# Proteins extracted with guanidine hydrochloride from demineralised modern cow bone (1 to 155 of 621)

Modern cow bone was drilled, demineralised in dilute trifluoroacetic acid, and the remaining pellet was extracted with 6 M guanidine hydrochloride. This chaotropic extraction is the conventional first step for solubilising bone proteins. The extract was digested with trypsin, and the insoluble residue was kept for a later hydroxylamine extraction.

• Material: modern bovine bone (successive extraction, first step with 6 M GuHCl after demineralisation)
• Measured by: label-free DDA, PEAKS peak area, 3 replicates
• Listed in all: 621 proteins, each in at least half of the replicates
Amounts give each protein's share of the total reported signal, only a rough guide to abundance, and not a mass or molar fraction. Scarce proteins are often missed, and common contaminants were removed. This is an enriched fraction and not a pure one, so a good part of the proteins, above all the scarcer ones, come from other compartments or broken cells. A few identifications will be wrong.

Symbol	Name	Amount (ppm)	Seen in
COL1A1	Collagen alpha-1(I) chain	590000	3/3
COL1A2	Collagen alpha-2(I) chain	360000	3/3
SPARC	SPARC	7500	3/3
AHSG	Alpha-2-HS-glycoprotein	5700	3/3
COL5A1	Collagen type V alpha 1 chain	4500	3/3
ALB	Albumin	4000	3/3
COL5A2	Collagen type V alpha 2 chain	3400	3/3
BGN	Biglycan	2400	3/3
COL11A1	Collagen alpha-1(XI) chain	2000	3/3
CHAD	Chondroadherin	1900	3/3
HBA	Hemoglobin subunit alpha	1800	3/3
DCN	Decorin	1500	3/3
SERPINF1	Pigment epithelium-derived factor	1400	3/3
LUM	Lumican	1300	3/3
F2	Prothrombin	1200	3/3
VIM	Vimentin	1100	3/3
OMD	Osteomodulin	1100	3/3
P62803	Histone H4	870	3/3
MB	Myoglobin	860	3/3
MGP	Matrix Gla protein	770	3/3
APOA1	Apolipoprotein A-I	760	3/3
HBB	Hemoglobin beta	680	3/3
C3	Complement C3	670	3/3
NUCB1	Nucleobindin-1	590	3/3
COL11A2	Collagen alpha-2(XI) chain	550	3/3
COL2A1	Collagen alpha-1(II) chain	530	3/3
C9	Complement component C9	410	3/3
VTN	Vitronectin	370	3/3
I7CT57	Vitamin D-binding protein	360	3/3
COL6A3	Collagen type VI alpha 3 chain	350	3/3
CA3	Carbonic anhydrase 3	350	3/3
SERPINC1	Antithrombin-III	320	3/3
SPP2	Secreted phosphoprotein 24	310	3/3
GAPDH	Glyceraldehyde-3-phosphate dehydrogenase	280	3/3
OLFML3	Olfactomedin-like protein 3	270	3/3
PCOLCE	Procollagen C-endopeptidase enhancer	240	3/3
OGN	Mimecan	210	3/3
LOX	Lysyl oxidase homolog	200	3/3
SERPINH1	Serpin H1	200	3/3
G3N0V0	Uncharacterized protein	200	3/3
ANXA2	Annexin A2	190	3/3
GSN	Gelsolin	190	3/3
ASPN	Asporin	170	3/3
CLEC3B	Tetranectin	170	3/3
CKM	Creatine kinase M-type	170	3/3
A0A3Q1N3I9	Ig-like domain-containing protein	130	2/3
DPT	Dermatopontin	130	3/3
FMOD	Fibromodulin	130	3/3
A0A3Q1M3L6	Ig-like domain-containing protein	130	3/3
LMNA	Lamin A/C	120	3/3
COL6A1	Collagen type VI alpha 1 chain	110	3/3
ALDOA	Fructose-bisphosphate aldolase	110	3/3
COL12A1	Collagen alpha-1(XII) chain	110	3/3
TNN	Tenascin N	100	3/3
SERPIND1	SERPIND1 protein	98	3/3
HTRA1	Serine protease HTRA1	95	3/3
H3-3A	Histone H3.3	95	3/3
PROS1	Vitamin K-dependent protein S	93	3/3
FGA	Fibrinogen alpha chain	92	3/3
P4HB	Protein disulfide-isomerase	89	3/3
EEF1A1	Elongation factor 1-alpha 1	86	3/3
H2BC12	Histone H2B type 1-K	78	2/3
CLEC11A	C-type lectin domain containing 11A	76	3/3
TPI1	Triosephosphate isomerase	75	3/3
ACAN	Aggrecan core protein	72	3/3
TNC	Tenascin C	71	3/3
CALM	Calmodulin	63	3/3
P84227	Histone H3.2	60	2/3
HSPA5	Endoplasmic reticulum chaperone BiP	59	3/3
PKM	Pyruvate kinase	59	3/3
APOA2	Apolipoprotein A-II	58	3/3
FGB	Fibrinogen beta chain	57	3/3
PDIA3	Protein disulfide-isomerase	56	3/3
ENO1	Alpha-enolase	55	3/3
ANXA5	Annexin	54	3/3
ATP5F1B	ATP synthase F(1) complex catalytic subunit beta, mitochondrial	54	3/3
APOA4	Apolipoprotein A-IV	51	3/3
ATP5F1A	ATP synthase F(1) complex subunit alpha, mitochondrial	51	3/3
FGG	FGG protein	48	3/3
LGALS1	Galectin-1	47	3/3
F10	F10 protein	46	3/3
PPIB	Peptidyl-prolyl cis-trans isomerase B	45	3/3
F9	Coagulation factor IX	43	3/3
HSPB1	Heat shock protein beta-1	42	3/3
HSPG2	Heparan sulfate proteoglycan 2	41	3/3
COL6A2	Collagen type VI alpha 2 chain	41	3/3
CPZ	Carboxypeptidase Z	40	3/3
PPIA	Peptidyl-prolyl cis-trans isomerase A	40	3/3
TGFBI	Transforming growth factor-beta-induced protein ig-h3	39	3/3
COL3A1	Collagen alpha-1(III) chain	38	3/3
VIT	Vitrin	38	3/3
PEBP1	Phosphatidylethanolamine-binding protein 1	37	3/3
PGK1	Phosphoglycerate kinase 1	37	3/3
MSN	Moesin	37	3/3
BMP3	Bone morphogenetic protein 3	37	3/3
ANXA1	Annexin	36	3/3
FN1	Fibronectin	36	3/3
TF	Serotransferrin	35	3/3
MMP2	72 kDa type IV collagenase	35	3/3
ACTB	Actin, cytoplasmic 1	35	3/3
MYL6	Myosin light polypeptide 6	35	3/3
ENO3	Beta-enolase	35	3/3
HSPA8	Heat shock cognate 71 kDa protein	34	3/3
YWHAE	14-3-3 protein epsilon	34	3/3
PARK7	Parkinson disease protein 7 homolog	33	3/3
FKBP10	Peptidyl-prolyl cis-trans isomerase FKBP10	31	3/3
VCAN	Versican core protein	31	3/3
RCN3	Reticulocalbin-3	30	3/3
APOC3	Apolipoprotein C-III	30	3/3
ADIPOQ	Adiponectin	28	3/3
ACTA1	Actin, alpha skeletal muscle	28	3/3
MYL1	Myosin light chain 1/3, skeletal muscle isoform	26	3/3
MYH7	Myosin-7	26	3/3
NME2	Nucleoside diphosphate kinase B	26	3/3
CPE	Carboxypeptidase E	26	3/3
MFGE8	Lactadherin	25	3/3
CFL1	Cofilin-1	25	3/3
IGFBP5	Insulin-like growth factor-binding protein 5	25	3/3
ACTN4	Alpha-actinin-4	25	3/3
NUCB2	Nucleobindin 2	24	3/3
THBS1	Thrombospondin-1	24	3/3
H2AJ	Histone H2A.J	24	3/3
S100A4	Protein S100-A4	24	3/3
I6YIV1	Annexin	23	2/3
IBSP	Integrin-binding sialoprotein	23	3/3
CLU	Clusterin	23	3/3
FLNA	Filamin A	23	3/3
DPYSL2	Dihydropyrimidinase-related protein 2	22	3/3
BGLAP	Osteocalcin	22	3/3
CDH2	Cadherin-2	22	3/3
TAGLN2	Transgelin-2	22	3/3
C1QC	Adiponectin B	22	3/3
MDH2	Malate dehydrogenase, mitochondrial	21	3/3
MYL2	Myosin regulatory light chain 2, ventricular/cardiac muscle isoform	19	3/3
CFB	Complement factor B	19	3/3
TUBB5	Tubulin beta-5 chain	19	3/3
PFN1	Profilin-1	19	3/3
DPYSL3	DPYSL3 protein	19	3/3
B2M	Beta-2-microglobulin	19	3/3
CKAP4	Cytoskeleton associated protein 4	18	3/3
PROC	Vitamin K-dependent protein C	18	3/3
GSTP1	Glutathione S-transferase	18	3/3
FBLN1	Fibulin-1	18	3/3
TKT	TKT protein	17	3/3
AEBP1	AE binding protein 1	17	3/3
HSP90B1	Endoplasmin	17	3/3
CTHRC1	Collagen triple helix repeat containing 1	17	3/3
MYH9	Myosin heavy chain 9	17	3/3
A2M	Alpha-2-macroglobulin	17	3/3
EEF2	Elongation factor 2	16	3/3
TPM4	Tropomyosin 4	16	3/3
KIF12	Protein AMBP	16	3/3
FHL1	Four and a half LIM domains 1	16	3/3
MYLPF	Myosin regulatory light chain 2 skeletal muscle isoform	15	3/3
S100A10	Protein S100-A10	15	3/3

Values are shares of total protein intensity, not amounts. Type I collagen chains dominate, followed by typical non-collagenous bone matrix proteins: SPARC (osteonectin), alpha-2-HS-glycoprotein, matrix Gla protein, secreted phosphoprotein 24, and small leucine-rich proteoglycans such as biglycan, decorin, lumican, chondroadherin and osteomodulin. Blood proteins (albumin, prothrombin, hemoglobin, complement) reflect the blood and marrow held in bone. Myoglobin, creatine kinase M-type and carbonic anhydrase 3 most likely come from adhering muscle.